Title: ybiC Uncharacterized oxidoreductase YbiC in Escherichia coli

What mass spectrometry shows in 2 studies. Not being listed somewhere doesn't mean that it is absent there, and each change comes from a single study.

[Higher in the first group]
* uropathogenic Escherichia coli CFT073 cells grown in MOPS glucose minimal medium | aerobic vs anaerobic growth, wild type | 2× (n=3)
* Escherichia coli K-12 MG1655 cells grown in MOPS glucose minimal medium | aerobic vs anaerobic growth, wild type | 1.8× (n=3)
* engineered formatotrophic Escherichia coli K4 strains carrying the mevalonate pathway plasmid | evolved K4Me2 vs K4e parental strain, during mevalonate production | 1.9× (n=4)
* engineered formatotrophic Escherichia coli K4 strains | evolved K4Me2 vs K4e parental strain | 2× (n=3)